## Saccharomyces cerevisiae SSP120 – Protein SSP120

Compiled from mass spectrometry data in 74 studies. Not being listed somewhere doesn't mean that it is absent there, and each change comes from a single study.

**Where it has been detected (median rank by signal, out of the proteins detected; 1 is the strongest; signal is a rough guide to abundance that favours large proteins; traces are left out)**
colonies; #420 of 2500 (1 study)
cultured cells; #990 of 3300 (66 studies, middle half 760 to 1400)
meiotic cells; #1400 of 2600 (1 study)

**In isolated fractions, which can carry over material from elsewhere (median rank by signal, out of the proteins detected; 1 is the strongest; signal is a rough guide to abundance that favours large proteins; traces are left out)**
cultured cells, 24,000 g pellet; #280 of 3400 (1 study)
cultured cells, 12,000 g pellet; #340 of 3600 (1 study)
cultured cells, 78,000 g pellet; #370 of 2800 (1 study)
cultured cells, carbonate-washed membranes; #500 of 2900 (1 study)
cultured cells, ER membranes, Rtn1 immunoisolation; #440 of 2300 (1 study)
cultured cells, crude membranes; #550 of 3500 (1 study)
cultured cells, ER membranes, Elo3 immunoisolation; #480 of 2100 (1 study)
cultured cells, mitochondria; #640 of 3000 (1 study)
cultured cells, 1,000 g pellet; #750 of 3900 (1 study)
cultured cells, 6,000 g pellet; #770 of 4000 (1 study)
cultured cells, 3,000 g pellet; #1000 of 3900 (1 study)
cultured cells, insoluble fraction; #910 of 3200 (1 study)

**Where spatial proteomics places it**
golgi apparatus; yeast cells
Golgi apparatus; yeast cells

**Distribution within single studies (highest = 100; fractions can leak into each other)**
fractions of cultured cells: carbonate-washed membranes 100, crude membranes 89, ER membranes, Rtn1 immunoisolation 75, whole 31
fractions of cultured cells: 100 kDa filter retentate 100, 50 kDa filter retentate 62, 30 kDa filter retentate 33
fractions of cultured cells: 24,000 g pellet 100, 12,000 g pellet 83, 78,000 g pellet 55, 1,000 g pellet 50, down to cytosol 3

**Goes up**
NatB catalytic subunit (naa20) knockout vs wild type, both in synthetic complete medium at 30 °C — BY4741 yeast cells — 1.5× (n=4)
prior heat shock vs no heat shock, 1 h glucose starvation — haploid Saccharomyces cerevisiae cells grown in SCD medium — 1.7× (n=4)
prior heat shock vs no heat shock, 20 h glucose starvation — haploid Saccharomyces cerevisiae cells grown in SCD medium — 1.9× (n=4)
37 °C vs 23 °C in wild type — mitochondria isolated from Saccharomyces cerevisiae YPH499 cells — 1.7× (n=4)

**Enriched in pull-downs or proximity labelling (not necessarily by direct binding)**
His-Hsc82 pull-down vs untagged strain pull-down — cobalt-affinity pull-downs from UV-irradiated Saccharomyces cerevisiae W303 cells — quantified only in His-Hsc82 WT (n=3)

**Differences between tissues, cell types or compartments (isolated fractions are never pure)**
Elo3-isolated ER membranes vs whole cell lysate — Saccharomyces cerevisiae cells expressing Elo3 bait grown in SCD complete medium — 3.9× higher (n=3)
Rtn1-isolated ER membranes vs whole cell lysate — Saccharomyces cerevisiae cells expressing Rtn1 bait grown in SCD complete medium — 4.6× higher (n=3)

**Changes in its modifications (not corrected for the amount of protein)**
T212 phosphorylation (P39931): rapamycin for 1 h vs untreated, in npr1 deletion cells — Saccharomyces cerevisiae cells grown in synthetic dextrose complete medium — 1.6× higher (n=3)